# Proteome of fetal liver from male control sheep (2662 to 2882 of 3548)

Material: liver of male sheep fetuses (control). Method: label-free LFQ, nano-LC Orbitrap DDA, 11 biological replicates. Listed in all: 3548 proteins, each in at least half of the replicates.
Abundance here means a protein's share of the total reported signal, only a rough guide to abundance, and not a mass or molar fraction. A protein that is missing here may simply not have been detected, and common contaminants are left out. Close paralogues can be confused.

gene	accession	description	matched species	abundance (ppm)	seen in
PPP1R12A	F6UN96	Protein phosphatase 1 regulatory subunit 12A	Equus caballus	8.8	10/11
PTRHD1	Q3SZ85	Putative peptidyl-tRNA hydrolase PTRHD1	Bos taurus	8.8	9/11
EEF1B	P29412	Elongation factor 1-beta	Sus scrofa	8.7	8/11
PYM1	W5PMG5	PYM homolog 1, exon junction complex associated factor	Ovis aries	8.7	9/11
PPM1F	W5Q1I8	Protein phosphatase, Mg2+/Mn2+ dependent 1F	Ovis aries	8.7	11/11
LMNB2	I3LC25	Lamin B2	Sus scrofa	8.7	8/11
CIAPIN1	W5NPU7	Anamorsin	Ovis aries	8.7	10/11
PRCP	Q2TA14	Lysosomal Pro-X carboxypeptidase	Bos taurus	8.7	10/11
RNF123	W5PT79	Ring finger protein 123	Ovis aries	8.7	8/11
FCGRT	A0A0B4J192	Uncharacterized protein	Bos taurus	8.7	10/11
PSMF1	Q3SX30	Proteasome inhibitor PI31 subunit	Bos taurus	8.7	11/11
NUB1	Q05B69	NEDD8 ultimate buster 1	Bos taurus	8.6	10/11
RELA	A1XG22	NF-kappaB transcription factor p65 subunit	Bos taurus	8.6	10/11
SMPDL3A	W5PE73	Sphingomyelin phosphodiesterase acid like 3A	Ovis aries	8.6	10/11
TRIM28	E1BJG5	Tripartite motif containing 28	Bos taurus	8.6	8/11
EML2	E1BB08	Echinoderm microtubule associated protein like 2	Bos taurus	8.6	8/11
ADAM10	Q10741	Disintegrin and metalloproteinase domain-containing protein 10	Bos taurus	8.6	11/11
RTL8A	Q1JQ94	Retrotransposon Gag-like protein 8	Bos taurus	8.6	10/11
CARNS1	W5PPR7	Carnosine synthase 1	Ovis aries	8.6	10/11
TBC1D15	F1N090	TBC1 domain family member 15	Bos taurus	8.6	9/11
HIP1R	W5PCY1	Huntingtin interacting protein 1 related	Ovis aries	8.5	10/11
CHTOP	Q3SYW9	Chromatin target of PRMT1 protein	Bos taurus	8.5	11/11
STAT5A	W5NRR9	Signal transducer and activator of transcription	Ovis aries	8.5	10/11
RANBP10	A3KMV8	Ran-binding protein 10	Bos taurus	8.5	11/11
GNA14	P38408	Guanine nucleotide-binding protein subunit alpha-14	Bos taurus	8.5	10/11
Aof2	A8WC97	Amine oxidase (Flavin containing) domain 2 isoform b	Sus scrofa	8.5	10/11
ACAD10	A0A287AET3	Acyl-CoA dehydrogenase family member 10	Sus scrofa	8.4	10/11
CD58	W5QG77	CD58 molecule	Ovis aries	8.4	8/11
UAP1L1	G3N337	UDP-N-acetylglucosamine pyrophosphorylase 1 like 1	Bos taurus	8.4	11/11
MVK	W5PZL6	Mevalonate kinase	Ovis aries	8.4	7/11
NAT10	W5QA91	RNA cytidine acetyltransferase	Ovis aries	8.4	9/11
GSDMD	W5NQZ9	Gasdermin D	Ovis aries	8.4	10/11
W5NY14	W5NY14	Uncharacterized protein	Ovis aries	8.4	10/11
DCAF11	Q5E9I8	DDB1- and CUL4-associated factor 11	Bos taurus	8.3	7/11
LOC101110202	W5QA81	Uncharacterized protein	Ovis aries	8.3	10/11
SUSD2	F1MSE7	Sushi domain containing 2	Bos taurus	8.3	11/11
HDAC6	W5PQF1	Histone deacetylase	Ovis aries	8.3	11/11
GAS2	A0A286ZZW5	Growth arrest specific 2	Sus scrofa	8.3	11/11
HDHD1A	Q2KJ86	Haloacid dehalogenase-like hydrolase domain containing 1A	Bos taurus	8.3	10/11
MIOX	A7MBE4	Inositol oxygenase	Bos taurus	8.3	9/11
NIF3L1	W5Q595	NIF3-like protein 1	Ovis aries	8.3	7/11
SMC4	W5NVG4	Structural maintenance of chromosomes protein	Ovis aries	8.3	10/11
NUPL1	A5D7B3	NUPL1 protein	Bos taurus	8.2	8/11
ACP6	W5QH88	Acid phosphatase 6, lysophosphatidic	Ovis aries	8.2	11/11
ITIH1	Q0VCM5	Inter-alpha-trypsin inhibitor heavy chain H1	Bos taurus	8.2	10/11
SPHK2	W5PQU6	Sphingosine kinase 2	Ovis aries	8.2	10/11
TAMM41	Q32L81	Phosphatidate cytidylyltransferase, mitochondrial	Bos taurus	8.2	9/11
NDUFB6	Q02367	NADH dehydrogenase [ubiquinone] 1 beta subcomplex subunit 6	Bos taurus	8.2	9/11
VRK1	W5NPJ7	Vaccinia related kinase 1	Ovis aries	8.2	11/11
C19orf70	E1B9I1	MICOS complex subunit MIC13	Bos taurus	8.2	10/11
PDS5B	A0A287AK91	PDS5 cohesin associated factor B	Sus scrofa	8.1	9/11
TTPA	E3VW37	Alpha-tocopherol transfer protein	Ovis aries	8.1	11/11
CD74	W5PBE0	CD74 molecule	Ovis aries	8.1	9/11
SF3B4	F1SDG0	Splicing factor 3b subunit 4	Sus scrofa	8.1	11/11
MTHFD1L	W5NYL7	Methylenetetrahydrofolate dehydrogenase (NADP+ dependent) 1 like	Ovis aries	8.1	9/11
PLA2G4A	W5PDL0	Phospholipase A2	Ovis aries	8.1	9/11
DYNLRB1	Q3T140	Dynein light chain roadblock-type 1	Bos taurus	8.1	11/11
NUP43	F7ABD6	Nucleoporin 43	Equus caballus	8.1	7/11
NAE1	E1B8X4	NEDD8-activating enzyme E1 regulatory subunit	Bos taurus	8.1	9/11
RMDN2	W5PHC3	Regulator of microtubule dynamics 2	Ovis aries	8.1	11/11
TRMT112	W5PA68	tRNA methyltransferase subunit 11-2	Ovis aries	8.1	8/11
CTSH	A0A060INS8	Cathepsin H	Capra hircus	8.1	9/11
NUP107	W5NQB8	Nucleoporin 107	Ovis aries	8.1	11/11
DAG1	O18738	Dystroglycan 1	Bos taurus	8.1	7/11
MAP2K4	A0A0B8RVQ6	Mitogen-activated protein kinase kinase 4	Sus scrofa	8.1	8/11
ACSS1	W5P9I9	Acetyl-coenzyme A synthetase	Ovis aries	8.1	9/11
RPA3	W5P6T4	Replication protein A3	Ovis aries	8	10/11
EFHD2	A5D7A0	EF-hand domain-containing protein D2	Bos taurus	8	10/11
PCOLCE	Q2HJB6	Procollagen C-endopeptidase enhancer	Bos taurus	8	9/11
RAB27B	W5P4F5	RAB27B, member RAS oncogene family	Ovis aries	8	7/11
HBB	P02062	Hemoglobin subunit beta	Equus caballus	8	10/11
ABCB7	E1BPL3	Uncharacterized protein	Bos taurus	8	10/11
SMAP2	Q5EA00	Stromal membrane-associated protein 2	Bos taurus	8	8/11
CCDC12	F6UZQ8	Coiled-coil domain containing 12	Equus caballus	7.9	6/11
SDCBP	Q3SZA6	Syndecan binding protein	Bos taurus	7.9	10/11
ATIC	Q0VCK0	Bifunctional purine biosynthesis protein ATIC	Bos taurus	7.9	9/11
HIP1	F1MWF0	Huntingtin interacting protein 1	Bos taurus	7.9	10/11
SF3B6	Q2KIQ7	Pre-mRNA branch site protein p14-like protein	Bos taurus	7.9	9/11
CASP6	Q3T0P5	Caspase-6	Bos taurus	7.9	6/11
MTTP	Q865F1	Microsomal triglyceride transfer protein large subunit	Sus scrofa	7.9	11/11
PPP1R8	Q28147	Nuclear inhibitor of protein phosphatase 1	Bos taurus	7.9	10/11
IPO11	W5P9Z4	Importin 11	Ovis aries	7.9	9/11
CRKL	W5Q4Z9	CRK like proto-oncogene, adaptor protein	Ovis aries	7.9	8/11
ASPN	Q3ZBN5	Asporin	Bos taurus	7.9	9/11
ACSM1	W5PTQ8	Acyl-CoA synthetase medium chain family member 1	Ovis aries	7.8	8/11
CCAR1	Q17R04	Cell division cycle and apoptosis regulator 1	Bos taurus	7.8	11/11
AHNAK2	A0A287AE45	Uncharacterized protein	Sus scrofa	7.8	10/11
STAU1	A0A287B676	Staufen double-stranded RNA binding protein 1	Sus scrofa	7.8	11/11
FYCO1	W5PH99	FYVE and coiled-coil domain containing 1	Ovis aries	7.8	6/11
PLK4	W5Q2A3	Polo like kinase 4	Ovis aries	7.8	7/11
SLC25A42	E1B8B9	Solute carrier family 25 member 42	Bos taurus	7.8	8/11
CHN2	F6Q317	Chimerin 2	Equus caballus	7.8	10/11
ECM1	W5QI29	Extracellular matrix protein 1	Ovis aries	7.8	10/11
EIF2B3	W5NTH2	Eukaryotic translation initiation factor 2B subunit gamma	Ovis aries	7.8	11/11
NUDT16	Q2V8X7	U8 snoRNA-decapping enzyme	Ovis aries	7.7	11/11
IK	A4FUY8	IK cytokine, down-regulator of HLA II	Bos taurus	7.7	8/11
ALDH16A1	A6QR56	Aldehyde dehydrogenase family 16 member A1	Bos taurus	7.7	9/11
PIK3AP1	W5PFD3	Phosphoinositide-3-kinase adaptor protein 1	Ovis aries	7.7	10/11
SNRPB2	F7AAY0	U2 small nuclear ribonucleoprotein B-like protein	Equus caballus	7.7	11/11
HS2ST1	F1MYF5	Heparan sulfate 2-O-sulfotransferase 1	Bos taurus	7.7	10/11
W5NTF9	W5NTF9	Uncharacterized protein	Ovis aries	7.7	10/11
NRBP1	F6TZB2	Nuclear receptor binding protein 1	Equus caballus	7.7	9/11
COG1	W5PW63	Component of oligomeric golgi complex 1	Ovis aries	7.7	11/11
MTA2	Q1RMW3	Metastasis associated 1 family member 2	Bos taurus	7.7	11/11
CUTC	H7BWV5	CutC copper transporter	Bos taurus	7.7	11/11
CLPX	F1N155	Caseinolytic mitochondrial matrix peptidase chaperone subunit	Bos taurus	7.7	10/11
MSH2	F7DQM5	DNA mismatch repair protein	Equus caballus	7.7	10/11
MCM3	A4FUD9	DNA replication licensing factor MCM3	Bos taurus	7.7	7/11
FLAD1	W5NZC7	FAD synthase	Ovis aries	7.7	11/11
PHLDB2	I3LQP2	Pleckstrin homology like domain family B member 2	Sus scrofa	7.7	9/11
RARS	W5PYS9	Arginyl-tRNA synthetase	Ovis aries	7.7	11/11
G6PD	A0A0B8RVW4	Glucose-6-phosphate 1-dehydrogenase	Sus scrofa	7.6	8/11
OPTN	Q3ZC32	Optineurin	Bos taurus	7.6	9/11
LOC100065767	F6T7X3	Amine oxidase	Equus caballus	7.6	6/11
LAMB1	F6XAZ6	Laminin subunit beta 1	Equus caballus	7.5	8/11
BCAS2	Q5E9D4	Breast carcinoma amplified sequence 2	Bos taurus	7.5	8/11
LOC617696	E1BH06	Complement component 4A	Bos taurus	7.5	11/11
AHCYL1	W5QDL0	Adenosylhomocysteinase	Ovis aries	7.5	6/11
RAB21	F6ZED2	RAB21, member RAS oncogene family	Equus caballus	7.5	11/11
TBL1XR1	F1MFJ6	Transducin beta like 1 X-linked receptor 1	Bos taurus	7.5	9/11
W5QC92	W5QC92	Uncharacterized protein	Ovis aries	7.5	9/11
AFG3L2	W5NUL7	AFG3 like matrix AAA peptidase subunit 2	Ovis aries	7.5	9/11
A5H1Q0	A5H1Q0	Desmoglein 1	Sus scrofa	7.4	9/11
TERF2	W5P059	Telomeric repeat binding factor 2	Ovis aries	7.4	11/11
GSTM4	A1A4L7	Glutathione S-transferase Mu 1	Bos taurus	7.4	10/11
ETFA	F7E3M1	Electron transfer flavoprotein alpha subunit	Equus caballus	7.4	7/11
GGCX	W5QH44	Vitamin K-dependent gamma-carboxylase	Ovis aries	7.4	8/11
HDDC3	F1MR07	HD domain containing 3	Bos taurus	7.3	8/11
GTPBP1	W5Q2W2	GTP binding protein 1	Ovis aries	7.3	11/11
TTC37	E1B885	Tetratricopeptide repeat domain 37	Bos taurus	7.3	10/11
LOC511936	M0QW09	Cytochrome P450 2J2	Bos taurus	7.3	8/11
WAPL	W5NQM7	WAPL cohesin release factor	Ovis aries	7.3	8/11
AAK1	F1MH24	AP2-associated protein kinase 1	Bos taurus	7.3	10/11
RETN	W5NW78	Uncharacterized protein	Ovis aries	7.3	6/11
GLG1	F6XBM5	Golgi glycoprotein 1	Equus caballus	7.3	10/11
ZC3HAV1	E1BCF8	Zinc finger CCCH-type containing, antiviral 1	Bos taurus	7.3	9/11
OGN	P19879	Mimecan	Bos taurus	7.3	11/11
MPDU1	Q148D6	Mannose-P-dolichol utilization defect 1	Bos taurus	7.3	11/11
W5NT82	W5NT82	Uncharacterized protein	Ovis aries	7.3	8/11
PUDP	I3LS97	Pseudouridine 5-phosphatase	Sus scrofa	7.3	9/11
FKBP9	Q2KJC8	Peptidyl-prolyl cis-trans isomerase FKBP9	Bos taurus	7.3	10/11
FAM114A1	E1BFB9	Protein FAM114A2	Bos taurus	7.3	8/11
USO1	P41541	General vesicular transport factor p115	Bos taurus	7.3	10/11
MPDZ	A0A286ZTD2	Multiple PDZ domain crumbs cell polarity complex component	Sus scrofa	7.3	7/11
p97bcnt2	A0JBZ9	Bucentaur-2	Bos taurus	7.3	9/11
SORBS3	F1RMA6	Sorbin and SH3 domain containing 3	Sus scrofa	7.3	8/11
PSMG1	Q0P5F2	Proteasome assembly chaperone 1	Bos taurus	7.2	9/11
TOLLIP	Q2LGB5	Toll-interacting protein	Bos taurus	7.2	10/11
MYCBP	Q2TBP7	c-Myc-binding protein	Bos taurus	7.2	6/11
SPARC	P13213	SPARC	Bos taurus	7.2	9/11
CTSA	W5PAM4	Carboxypeptidase	Ovis aries	7.2	11/11
SQSTM1	A7E3V0	Sequestosome 1	Bos taurus	7.2	7/11
VKORC1	Q6B4J2	Vitamin K epoxide reductase complex subunit 1	Bos taurus	7.2	9/11
NGFR	A5PJV7	NGFR protein	Bos taurus	7.2	11/11
ACSL5	Q1LZF6	Acyl-CoA synthetase long-chain family member 5	Bos taurus	7.1	10/11
ATP6V0C	O18882	V-type proton ATPase 16 kDa proteolipid subunit c	Ovis aries	7.1	6/11
XPNPEP3	W5Q8Q2	X-prolyl aminopeptidase 3	Ovis aries	7.1	8/11
RAVER1	F6S2E0	Ribonucleoprotein, PTB binding 1	Equus caballus	7.1	9/11
ACBD5	P07106	Acyl-CoA-binding domain-containing protein 5	Bos taurus	7.1	10/11
PRKCB	P05126	Protein kinase C beta type	Bos taurus	7.1	11/11
UBXN1	Q32KW2	UBX domain-containing protein 1	Bos taurus	7.1	11/11
DPY30	Q2NKU6	Protein dpy-30 homolog	Bos taurus	7.1	11/11
IL1RN	M4WHI7	Interleukin 1 receptor antagonist	Ovis aries	7.1	9/11
NUDT19	W5P254	Nudix hydrolase 19	Ovis aries	7	9/11
SIGLEC1	E1BGL8	Sialic acid binding Ig like lectin 1	Bos taurus	7	9/11
W5NXP3	W5NXP3	Uncharacterized protein	Ovis aries	7	9/11
NCKAP1	A0A287AJY4	NCK associated protein 1	Sus scrofa	7	8/11
PRIM1	W5PEB9	DNA primase	Ovis aries	7	11/11
SARS2	Q9N0F3	Serine--tRNA ligase, mitochondrial	Bos taurus	7	7/11
HECTD1	F6YN41	HECT domain E3 ubiquitin protein ligase 1	Equus caballus	7	11/11
A0A0K1Z5U1	A0A0K1Z5U1	Polyprotein 1ab	Porcine reproductive and respiratory syndrome virus	7	9/11
DCTN1	F1MIC9	Dynactin subunit 1	Bos taurus	7	10/11
TREML1	W5NU34	Triggering receptor expressed on myeloid cells like 1	Ovis aries	7	9/11
GBA3	F1MNT6	Uncharacterized protein	Bos taurus	7	10/11
CLEC3B	Q2KIS7	Tetranectin	Bos taurus	7	8/11
CTPS2	F6R9E2	CTP synthase	Equus caballus	7	7/11
TNFAIP8	W5Q5A1	TNF alpha induced protein 8	Ovis aries	7	11/11
DNAJC19	Q3ZBN8	Mitochondrial import inner membrane translocase subunit TIM14	Bos taurus	7	10/11
MPP6	F1MU05	Membrane palmitoylated protein 6	Bos taurus	6.9	9/11
NT5DC1	Q2TBU5	5'-nucleotidase domain-containing protein 1	Bos taurus	6.9	9/11
PSMB10	W5NZ57	Proteasome subunit beta type	Ovis aries	6.9	10/11
ERLIN1	B8XSJ1	ER lipid raft-associated 1	Sus scrofa	6.9	8/11
PRPF4	I3LDL8	Pre-mRNA processing factor 4	Sus scrofa	6.9	7/11
NFS1	A5PKG4	Uncharacterized protein	Bos taurus	6.9	11/11
HCK	F1MWN2	Tyrosine-protein kinase	Bos taurus	6.8	9/11
PRPF4B	F1RWZ2	Pre-mRNA processing factor 4B	Sus scrofa	6.8	9/11
UBE2C	Q32PA5	Ubiquitin-conjugating enzyme E2 C	Bos taurus	6.8	11/11
HSD17B13	I3L5K3	Uncharacterized protein	Sus scrofa	6.8	7/11
C12orf10	W5Q4X4	Chromosome 12 open reading frame 10	Ovis aries	6.8	8/11
TRIP13	D3K5L7	Pachytene checkpoint protein 2 homolog	Sus scrofa	6.8	10/11
PPME1	Q58DN4	Protein phosphatase methylesterase 1	Bos taurus	6.8	10/11
ABI1	F1RTW8	Abl interactor 1	Sus scrofa	6.8	11/11
SLK	W5P556	STE20 like kinase	Ovis aries	6.8	11/11
W5PDX5	W5PDX5	Uncharacterized protein	Ovis aries	6.8	11/11
USP7	F7B7L7	Ubiquitin specific peptidase 7	Equus caballus	6.8	11/11
SLC43A3	W5PHV3	Uncharacterized protein	Ovis aries	6.7	10/11
SYPL1	W5P2P7	Synaptophysin like 1	Ovis aries	6.7	7/11
SIRT2	F6QK60	SIRT2 protein	Bos taurus	6.7	9/11
TOR1AIP2	W5Q8I7	Torsin 1A interacting protein 2	Ovis aries	6.7	10/11
NMT2	Q9N181	Glycylpeptide N-tetradecanoyltransferase 2	Bos taurus	6.7	11/11
W5NR80	W5NR80	Uncharacterized protein	Ovis aries	6.7	9/11
MRPS2	W5NPG7	Uncharacterized protein	Ovis aries	6.7	9/11
SERPINA1	P34955	Alpha-1-antiproteinase	Bos taurus	6.7	9/11
RAP1GDS1	F6RPT3	Rap1 GTPase-GDP dissociation stimulator 1	Bos taurus	6.7	9/11
BBOX1	F6PZ55	Gamma-butyrobetaine hydroxylase 1	Equus caballus	6.7	6/11
FAM96B	W5NWZ2	Family with sequence similarity 96 member B	Ovis aries	6.6	9/11
CKB	Q5EA61	Creatine kinase B-type	Bos taurus	6.6	9/11
CHMP6	Q148L0	Charged multivesicular body protein 6	Bos taurus	6.6	10/11
FNDC3B	F1MPN0	Fibronectin type III domain containing 3B	Bos taurus	6.6	9/11
ARRB1	P17870	Beta-arrestin-1	Bos taurus	6.6	8/11
EARS2	F7C4S4	Glutamyl-tRNA synthetase 2, mitochondrial	Equus caballus	6.6	7/11
MARCHF5	Q3ZC24	E3 ubiquitin-protein ligase MARCHF5	Bos taurus	6.6	8/11
USP47	W5PIP0	Ubiquitin specific peptidase 47	Ovis aries	6.5	10/11
NAGK	A0A287AS72	N-acetylglucosamine kinase	Sus scrofa	6.5	9/11
PGAM5	E1BIE7	PGAM family member 5, mitochondrial serine/threonine protein phosphatase	Bos taurus	6.5	8/11
SNX4	A1A4L0	Sorting nexin-4	Bos taurus	6.5	10/11
SARDH	A0A287BL22	Uncharacterized protein	Sus scrofa	6.5	7/11
P79360	P79360	Myeloid antimicrobial peptide	Ovis aries	6.5	6/11
AOC3	E1BJN3	Amine oxidase	Bos taurus	6.5	11/11
SAFB2	W5PDQ3	Scaffold attachment factor B2	Ovis aries	6.5	8/11
XRCC6	W5QAK6	Uncharacterized protein	Ovis aries	6.5	9/11